== ydgJ Uncharacterized oxidoreductase YdgJ, Escherichia coli ==

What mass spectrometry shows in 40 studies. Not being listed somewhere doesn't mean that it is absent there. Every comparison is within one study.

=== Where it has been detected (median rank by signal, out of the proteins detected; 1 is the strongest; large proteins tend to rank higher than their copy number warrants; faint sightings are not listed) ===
  cultured cells (Escherichia coli with Piromyces finnis) — #510 of 1600 (1 study)
  biofilm — #660 of 2100 (2 studies, 550 to 770)
  cultured cells — #940 of 2000 (32 studies, middle half 720 to 1200)
  cultured cells (Escherichia coli with Escherichia virus T7) — #1300 of 2700 (1 study)
  cultured cells (Escherichia coli with Escherichia phage hildybeyeler) — #1400 of 2400 (1 study)

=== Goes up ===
  Escherichia coli K-12 MG1655 cultures | lon E240K suppressor vs rnpA49 parent, both at 30 C | 1.5-fold (n=2)
  Escherichia coli K-12 MG1655 cultures | lon E240K suppressor vs rnpA49 parent, both at 40 C | 1.4-fold (n=2)
  soluble fraction of E. coli delta metC cells grown in minimal medium to stationary phase | Resc4 expression vs natural metC expression | 2.5-fold (n=3)

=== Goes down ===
  Escherichia coli K-12 cells growing in LB | 90 min outgrowth vs stationary phase (0 min) | 1.9-fold (n=2)
  extraintestinal pathogenic Escherichia coli strain UTI89 grown in LB to mid-log phase | miaA deletion vs wild type | 1.6-fold (n=3)
  Escherichia coli K-12 DH5α cells grown in M9LB medium | exponential phase vs lag phase | 1.3-fold (n=3)
  Escherichia coli K-12 MG1655 cells grown in Gutnick minimal medium and nitrogen-starved for 24 h | hfq deletion vs wild type | 1.5-fold (n=3)
  Escherichia coli ATCC 25922 cells grown in LB to early stationary phase | corramycin (0.125x MIC) vs DMSO | 1.5-fold (n=4)